# Candida albicans AIP2 (D-2-hydroxyglutarate dehydrogenase, mitochondrial)

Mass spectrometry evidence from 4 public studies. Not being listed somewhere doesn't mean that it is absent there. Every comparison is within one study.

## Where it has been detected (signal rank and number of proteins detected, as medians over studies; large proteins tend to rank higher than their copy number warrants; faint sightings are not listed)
* cultured cells	no. 850 of 3800 (2 studies, 640 to 1100)
* bone marrow-derived macrophages (Mus musculus with Candida albicans)	no. 2300 of 9300 (1 study)

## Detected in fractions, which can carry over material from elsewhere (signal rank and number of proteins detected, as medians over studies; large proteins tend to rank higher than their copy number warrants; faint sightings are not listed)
* cultured cells, mitochondria	no. 240 of 2000 (1 study)